# hmg1, 3-hydroxy-3-methylglutaryl-coenzyme A reductase in Schizosaccharomyces pombe

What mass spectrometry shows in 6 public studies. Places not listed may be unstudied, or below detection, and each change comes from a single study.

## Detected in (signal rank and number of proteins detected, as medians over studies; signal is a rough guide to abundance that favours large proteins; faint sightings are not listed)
- cultured cells; #590 of 2400 (4 studies, 500 to 1100)

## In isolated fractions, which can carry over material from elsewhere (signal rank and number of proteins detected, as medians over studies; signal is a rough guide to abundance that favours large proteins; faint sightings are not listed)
- cultured cells, culture medium; #650 of 2800 (1 study)

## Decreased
- Schizosaccharomyces pombe whole-cell lysates | phosphate-free medium for 12 h vs before starvation | 1.4×
- Schizosaccharomyces pombe whole-cell lysates | phosphate-free medium for 24 h vs before starvation | 1.9×